## panB – 3-methyl-2-oxobutanoate hydroxymethyltransferase in Clostridioides difficile

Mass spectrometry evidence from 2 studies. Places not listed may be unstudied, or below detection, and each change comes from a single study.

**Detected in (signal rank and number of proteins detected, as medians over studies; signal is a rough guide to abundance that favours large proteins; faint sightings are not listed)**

cultured cells (Clostridioides difficile with Agathobacter rectalis)  #1200 of 1700 (1 study)

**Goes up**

co-culture with Agathobacter rectalis vs mono-culture [Clostridioides difficile 630 grown anaerobically in mGAM medium]: 1.7x (n=4)

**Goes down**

co-culture with Bifidobacterium longum (separated by transwell membrane, 10 h) vs monoculture [Clostridioides difficile ATCC 9689 cells grown in RCM medium in a transwell bottom chamber]: 5.8x (n=4)